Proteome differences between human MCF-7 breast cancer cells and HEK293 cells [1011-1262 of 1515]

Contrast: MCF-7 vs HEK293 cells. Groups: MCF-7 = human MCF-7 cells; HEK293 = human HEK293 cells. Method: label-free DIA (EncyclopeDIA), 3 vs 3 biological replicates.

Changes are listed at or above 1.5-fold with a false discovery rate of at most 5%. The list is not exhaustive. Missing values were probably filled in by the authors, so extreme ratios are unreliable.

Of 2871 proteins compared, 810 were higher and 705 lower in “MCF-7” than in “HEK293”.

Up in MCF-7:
* SEC61B [P60468] [2.2x, 3/3 agree]
* RAB6A [P20340] [2.2x, 3/3 agree]
* VANGL1 [Q8TAA9] [2.2x, 3/3 agree]
* RDH11 [Q8TC12] [2.2x, 3/3 agree]
* CTNNA1 [P35221] [2.2x, 3/3 agree]
* SNX27 [Q96L92] [2.2x, 3/3 agree]
* PICALM [Q13492] [2.2x, 3/3 agree]
* APEX1 [P27695] [2.2x, 3/3 agree]
* FH [P07954] [2.2x, 3/3 agree]
* ATIC [P31939] [2.1x, 3/3 agree]
* KARS1 [Q15046] [2.1x, 3/3 agree]
* CUX1 [P39880] [2.1x, 3/3 agree]
* SH3BGRL3 [Q9H299] [2.1x, 3/3 agree]
* GRPEL1 [Q9HAV7] [2.1x, 3/3 agree]
* TMED2 [Q15363] [2.1x, 3/3 agree]
* DCTPP1 [Q9H773] [2.1x, 3/3 agree]
* ANXA2 [P07355] [2.1x, 3/3 agree]
* PURB [Q96QR8] [2.1x, 3/3 agree]
* HSD17B4 [P51659] [2.1x, 3/3 agree]
* PPP1CA [P62136] [2.1x, 3/3 agree]
* ERP29 [P30040] [2.1x, 3/3 agree]
* TPM3 [P06753] [2.1x, 3/3 agree]
* HMBS [P08397] [2.1x, 3/3 agree]
* CLIC1 [O00299] [2.1x, 3/3 agree]
* GSS [P48637] [2.1x, 3/3 agree]
* RAB15 [P59190] [2.1x, 3/3 agree]
* TACO1 [Q9BSH4] [2.1x, 3/3 agree]
* RAB33B [Q9H082] [2.1x, 3/3 agree]
* THUMPD1 [Q9NXG2] [2.1x, 3/3 agree]
* SPINT2 [O43291] [2.1x, 3/3 agree]
* CLCC1 [Q96S66] [2.1x, 3/3 agree]
* ARPC1B [O15143] [2.1x, 3/3 agree]
* RAB2A [P61019] [2.1x, 3/3 agree]
* SGPL1 [O95470] [2.1x, 3/3 agree]
* TMF1 [P82094] [2.1x, 3/3 agree]
* SORD [Q00796] [2.1x, 3/3 agree]
* STOM [P27105] [2.1x, 3/3 agree]
* ICAM1 [P05362] [2.1x, 3/3 agree]
* SNX5 [Q9Y5X3] [2.1x, 3/3 agree]
* PAK2 [Q13177] [2.1x, 3/3 agree]
* SEC11A [P67812] [2x, 3/3 agree]
* TKT [P29401] [2x, 3/3 agree]
* NT5DC1 [Q5TFE4] [2x, 3/3 agree]
* CTSA [P10619] [2x, 3/3 agree]
* HINT2 [Q9BX68] [2x, 3/3 agree]
* HMOX2 [P30519] [2x, 3/3 agree]
* NAGK [Q9UJ70] [2x, 3/3 agree]
* EMC2 [Q15006] [2x, 3/3 agree]
* GAK [O14976] [2x, 3/3 agree]
* HMGB1 [P09429] [2x, 3/3 agree]
* TOR1A [O14656] [2x, 3/3 agree]
* LCMT1 [Q9UIC8] [2x, 3/3 agree]
* MRGBP [Q9NV56] [2x, 3/3 agree]
* CSNK1A1 [P48729] [2x, 3/3 agree]
* PLIN3 [O60664] [2x, 3/3 agree]
* CPT2 [P23786] [2x, 3/3 agree]
* DCXR [Q7Z4W1] [2x, 3/3 agree]
* LAP3 [P28838] [2x, 3/3 agree]
* PSMB4 [P28070] [2x, 3/3 agree]
* ARL6IP5 [O75915] [2x, 3/3 agree]
* PPP6R3 [Q5H9R7] [2x, 3/3 agree]
* ME1 [P48163] [2x, 3/3 agree]
* NDUFA4 [O00483] [2x, 3/3 agree]
* CTPS2 [Q9NRF8] [2x, 3/3 agree]
* EHD4 [Q9H223] [2x, 3/3 agree]
* GNAI1 [P63096] [2x, 3/3 agree]
* NRBP1 [Q9UHY1] [2x, 3/3 agree]
* TMED9 [Q9BVK6] [2x, 3/3 agree]
* FAM91A1 [Q658Y4] [2x, 3/3 agree]
* PXN [P49023] [2x, 3/3 agree]
* UQCRC2 [P22695] [2x, 3/3 agree]
* NAPRT [Q6XQN6] [2x, 3/3 agree]
* ERLIN2 [O94905] [2x, 3/3 agree]
* UQCRFS1P1 [P0C7P4] [2x, 3/3 agree]
* EIF5 [P55010] [2x, 3/3 agree]
* AMPD2 [Q01433] [2x, 3/3 agree]
* EPB41L5 [Q9HCM4] [2x, 3/3 agree]
* GRB2 [P62993] [2x, 3/3 agree]
* SFXN3 [Q9BWM7] [1.9x, 3/3 agree]
* TMOD3 [Q9NYL9] [1.9x, 3/3 agree]
* RAB21 [Q9UL25] [1.9x, 3/3 agree]
* SEC31A [O94979] [1.9x, 3/3 agree]
* CLIC6 [Q96NY7] [1.9x, 3/3 agree]
* CAPNS1 [P04632] [1.9x, 3/3 agree]
* STAU1 [O95793] [1.9x, 3/3 agree]
* ADK [P55263] [1.9x, 3/3 agree]
* PRMT3 [O60678] [1.9x, 3/3 agree]
* CDC27 [P30260] [1.9x, 3/3 agree]
* NELFCD [Q8IXH7] [1.9x, 3/3 agree]
* DHRS7B [Q6IAN0] [1.9x, 3/3 agree]
* PRRC1 [Q96M27] [1.9x, 3/3 agree]
* UGP2 [Q16851] [1.9x, 3/3 agree]
* CLPB [Q9H078] [1.9x, 3/3 agree]
* TFRC [P02786] [1.9x, 3/3 agree]
* DARS2 [Q6PI48] [1.9x, 3/3 agree]
* SPTLC2 [O15270] [1.9x, 3/3 agree]
* CNPY2 [Q9Y2B0] [1.9x, 3/3 agree]
* SNCG [O76070] [1.9x, 3/3 agree]
* HSPE1 [P61604] [1.9x, 3/3 agree]
* ARFGEF3 [Q5TH69] [1.9x, 3/3 agree]
* EPS15L1 [Q9UBC2] [1.9x, 3/3 agree]
* ACO2 [Q99798] [1.9x, 3/3 agree]
* RNASET2 [O00584] [1.9x, 3/3 agree]
* PAK3 [O75914] [1.9x, 3/3 agree]
* ACTN4 [O43707] [1.9x, 3/3 agree]
* YWHAB [P31946] [1.9x, 3/3 agree]
* AGRN [O00468] [1.9x, 3/3 agree]
* SHMT1 [P34896] [1.9x, 3/3 agree]
* PFDN4 [Q9NQP4] [1.9x, 3/3 agree]
* RAB10 [P61026] [1.9x, 3/3 agree]
* SPCS3 [P61009] [1.9x, 3/3 agree]
* BAX [Q07812] [1.9x, 3/3 agree]
* SPRYD4 [Q8WW59] [1.9x, 3/3 agree]
* GORASP2 [Q9H8Y8] [1.9x, 3/3 agree]
* LMAN2 [Q12907] [1.9x, 3/3 agree]
* ARPC5L [Q9BPX5] [1.9x, 3/3 agree]
* RPRD2 [Q5VT52] [1.9x, 3/3 agree]
* YY1 [P25490] [1.9x, 3/3 agree]
* ESYT1 [Q9BSJ8] [1.9x, 3/3 agree]
* AP1G1 [O43747] [1.9x, 3/3 agree]
* EMC4 [Q5J8M3] [1.9x, 3/3 agree]
* PAPSS1 [O43252] [1.9x, 3/3 agree]
* ASS1 [P00966] [1.9x, 3/3 agree]
* SEC61A1 [P61619] [1.9x, 3/3 agree]
* EMC3 [Q9P0I2] [1.9x, 3/3 agree]
* COX5B [P10606] [1.9x, 3/3 agree]

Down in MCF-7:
* COASY [Q13057] [1.8x, 3/3 agree]
* QTRT1 [Q9BXR0] [1.8x, 3/3 agree]
* BAZ1B [Q9UIG0] [1.8x, 3/3 agree]
* EIF4A1 [P60842] [1.8x, 3/3 agree]
* VAMP2 [P63027] [1.8x, 3/3 agree]
* MSH6 [P52701] [1.8x, 3/3 agree]
* TXNL1 [O43396] [1.8x, 3/3 agree]
* PSMG2 [Q969U7] [1.8x, 3/3 agree]
* BRIX1 [Q8TDN6] [1.8x, 3/3 agree]
* RECQL [P46063] [1.8x, 3/3 agree]
* EIF3CL [B5ME19] [1.8x, 3/3 agree]
* LYN [P07948] [1.8x, 3/3 agree]
* AP3D1 [O14617] [1.8x, 3/3 agree]
* CEBPZ [Q03701] [1.8x, 3/3 agree]
* HEXIM1 [O94992] [1.8x, 3/3 agree]
* PLOD2 [O00469] [1.8x, 3/3 agree]
* ANKFY1 [Q9P2R3] [1.8x, 3/3 agree]
* COLGALT1 [Q8NBJ5] [1.8x, 3/3 agree]
* ATAD3C [Q5T2N8] [1.8x, 3/3 agree]
* KIFC1 [Q9BW19] [1.8x, 3/3 agree]
* EXOSC4 [Q9NPD3] [1.8x, 3/3 agree]
* ZW10 [O43264] [1.8x, 3/3 agree]
* FKBP5 [Q13451] [1.8x, 3/3 agree]
* EIF5A [P63241] [1.8x, 3/3 agree]
* YWHAE [P62258] [1.8x, 3/3 agree]
* NIPSNAP2 [O75323] [1.8x, 3/3 agree]
* NUP188 [Q5SRE5] [1.8x, 3/3 agree]
* CCT2 [P78371] [1.8x, 3/3 agree]
* TFIP11 [Q9UBB9] [1.8x, 3/3 agree]
* ELAVL1 [Q15717] [1.8x, 3/3 agree]
* ACOT7 [O00154] [1.8x, 3/3 agree]
* TNPO2 [O14787] [1.8x, 3/3 agree]
* OTULIN [Q96BN8] [1.8x, 3/3 agree]
* EIF3I [Q13347] [1.8x, 3/3 agree]
* PCM1 [Q15154] [1.7x, 3/3 agree]
* CENPV [Q7Z7K6] [1.7x, 3/3 agree]
* XPNPEP1 [Q9NQW7] [1.7x, 3/3 agree]
* PCNP [Q8WW12] [1.7x, 3/3 agree]
* EDC3 [Q96F86] [1.7x, 3/3 agree]
* FAR1 [Q8WVX9] [1.7x, 3/3 agree]
* EIF3A [Q14152] [1.7x, 3/3 agree]
* POLR1A [O95602] [1.7x, 3/3 agree]
* UTP14A [Q9BVJ6] [1.7x, 3/3 agree]
* DRG2 [P55039] [1.7x, 3/3 agree]
* MYO1D [O94832] [1.7x, 3/3 agree]
* DDX3X [O00571] [1.7x, 3/3 agree]
* NAP1L1 [P55209] [1.7x, 3/3 agree]
* THOC1 [Q96FV9] [1.7x, 3/3 agree]
* HSD17B12 [Q53GQ0] [1.7x, 3/3 agree]
* KLC4 [Q9NSK0] [1.7x, 3/3 agree]
* PDE12 [Q6L8Q7] [1.7x, 3/3 agree]
* RBM17 [Q96I25] [1.7x, 3/3 agree]
* SUPT6H [Q7KZ85] [1.7x, 3/3 agree]
* MMS19 [Q96T76] [1.7x, 3/3 agree]
* RCL1 [Q9Y2P8] [1.7x, 3/3 agree]
* NCLN [Q969V3] [1.7x, 3/3 agree]
* LTA4H [P09960] [1.7x, 3/3 agree]
* PDCD11 [Q14690] [1.7x, 3/3 agree]
* PRP4K [Q13523] [1.7x, 3/3 agree]
* IDH3B [O43837] [1.7x, 3/3 agree]
* RFC1 [P35251] [1.7x, 3/3 agree]
* COA6 [Q5JTJ3] [1.7x, 3/3 agree]
* GPS1 [Q13098] [1.7x, 3/3 agree]
* OGT [O15294] [1.7x, 3/3 agree]
* SSU72 [Q9NP77] [1.7x, 3/3 agree]
* TIA1 [P31483] [1.7x, 3/3 agree]
* RAD50 [Q92878] [1.7x, 3/3 agree]
* IMPDH1 [P20839] [1.7x, 3/3 agree]
* ACLY [P53396] [1.7x, 3/3 agree]
* HEXB [P07686] [1.7x, 3/3 agree]
* RBM26 [Q5T8P6] [1.7x, 3/3 agree]
* EIF1AX [P47813] [1.7x, 3/3 agree]
* NRDC [O43847] [1.7x, 3/3 agree]
* OSBPL9 [Q96SU4] [1.7x, 3/3 agree]
* EXOSC10 [Q01780] [1.7x, 3/3 agree]
* SMNDC1 [O75940] [1.7x, 3/3 agree]
* RBM22 [Q9NW64] [1.7x, 3/3 agree]
* RIC8A [Q9NPQ8] [1.7x, 3/3 agree]
* NUP98 [P52948] [1.7x, 3/3 agree]
* SAMHD1 [Q9Y3Z3] [1.7x, 3/3 agree]
* RRP9 [O43818] [1.7x, 3/3 agree]
* TP53BP1 [Q12888] [1.7x, 3/3 agree]
* KIF1C [O43896] [1.7x, 3/3 agree]
* PDLIM5 [Q96HC4] [1.7x, 3/3 agree]
* CDK4 [P11802] [1.7x, 3/3 agree]
* HNRNPA1 [P09651] [1.7x, 3/3 agree]
* RBBP7 [Q16576] [1.7x, 3/3 agree]
* MFN1 [Q8IWA4] [1.7x, 3/3 agree]
* SEH1L [Q96EE3] [1.7x, 3/3 agree]
* UTP4 [Q969X6] [1.7x, 3/3 agree]
* QARS1 [P47897] [1.7x, 3/3 agree]
* DRAP1 [Q14919] [1.7x, 3/3 agree]
* EIF3D [O15371] [1.6x, 3/3 agree]
* ACSL3 [O95573] [1.6x, 3/3 agree]
* GATAD2B [Q8WXI9] [1.6x, 3/3 agree]
* WAPL [Q7Z5K2] [1.6x, 3/3 agree]
* CTPS1 [P17812] [1.6x, 3/3 agree]
* SYAP1 [Q96A49] [1.6x, 3/3 agree]
* RHOB [P62745] [1.6x, 3/3 agree]
* PSMG1 [O95456] [1.6x, 3/3 agree]
* SAE1 [Q9UBE0] [1.6x, 3/3 agree]
* CDC16 [Q13042] [1.6x, 3/3 agree]
* GOT2 [P00505] [1.6x, 3/3 agree]
* PCMT1 [P22061] [1.6x, 3/3 agree]
* ISY1 [Q9ULR0] [1.6x, 3/3 agree]
* RAB3GAP1 [Q15042] [1.6x, 3/3 agree]
* EIF3G [O75821] [1.6x, 3/3 agree]
* GOT1 [P17174] [1.6x, 3/3 agree]
* VARS1 [P26640] [1.6x, 3/3 agree]
* MTHFD2 [P13995] [1.6x, 3/3 agree]
* KTN1 [Q86UP2] [1.6x, 3/3 agree]
* HEATR1 [Q9H583] [1.6x, 3/3 agree]
* NAA15 [Q9BXJ9] [1.6x, 3/3 agree]
* RFC3 [P40938] [1.6x, 3/3 agree]
* RPA3 [P35244] [1.6x, 3/3 agree]
* TBL3 [Q12788] [1.6x, 3/3 agree]
* UBAP2L [Q14157] [1.6x, 3/3 agree]
* ALG9 [Q9H6U8] [1.6x, 3/3 agree]
* C5orf22 [Q49AR2] [1.6x, 3/3 agree]
* PPAT [Q06203] [1.6x, 3/3 agree]
* TTF2 [Q9UNY4] [1.6x, 3/3 agree]
* TYSND1 [Q2T9J0] [1.6x, 3/3 agree]
* CAVIN1 [Q6NZI2] [1.6x, 3/3 agree]
* PLP2 [Q04941] [1.6x, 3/3 agree]
* ITGB1 [P05556] [1.6x, 3/3 agree]
* NOLC1 [Q14978] [1.6x, 3/3 agree]